# DNA-directed RNA polymerase subunit beta (rpoB), Rhizobium favelukesii [H6UEQ8]

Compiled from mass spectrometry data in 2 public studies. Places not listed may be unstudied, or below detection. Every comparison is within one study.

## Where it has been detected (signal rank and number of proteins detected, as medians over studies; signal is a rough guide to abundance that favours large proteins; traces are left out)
cultured cells: #100 of 3300 (1 study)

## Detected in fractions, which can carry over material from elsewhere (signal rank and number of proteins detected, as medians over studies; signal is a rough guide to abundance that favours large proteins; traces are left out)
cultured cells, cytosol: #11 of 1800 (1 study)
cultured cells, membranes: #14 of 2800 (1 study)